**SKI6 Exosome complex component SKI6, Saccharomyces cerevisiae**

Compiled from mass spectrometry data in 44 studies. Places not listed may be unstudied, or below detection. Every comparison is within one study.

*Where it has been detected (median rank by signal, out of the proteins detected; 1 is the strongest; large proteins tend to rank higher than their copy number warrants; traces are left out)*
• cultured cells — rank 1900 of 3800 (40 studies, middle half 1600 to 2200)

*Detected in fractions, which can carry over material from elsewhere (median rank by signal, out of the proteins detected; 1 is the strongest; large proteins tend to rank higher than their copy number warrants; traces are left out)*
• cultured cells, nucleus — rank 590 of 3400 (1 study)

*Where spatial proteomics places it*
• nucleus — yeast cells

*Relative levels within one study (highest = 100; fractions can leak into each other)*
• fractions of cultured cells: 78,000 g pellet 100, 24,000 g pellet 48, cytosol 46, 1,000 g pellet 34, down to 3,000 g pellet 22

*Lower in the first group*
• chromatin fraction of alpha-factor G1-arrested Saccharomyces cerevisiae cells | Zeocin vs untreated, in wild-type cells | 1.4-fold (n=3)

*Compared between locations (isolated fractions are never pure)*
• high-speed sedimentation fractions of cross-linked lysate of Saccharomyces cerevisiae cells expressing Myc-tagged Tpk3 | pellet vs supernatant fraction, unstressed | 5.5-fold higher (n=3)

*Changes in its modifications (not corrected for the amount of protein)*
• S63 phosphorylation (P46948): Saccharomyces cerevisiae wild-type cells grown in synthetic dextrose complete medium | nitrogen starvation vs exponential growth, wild type | 2.2-fold lower (n=6)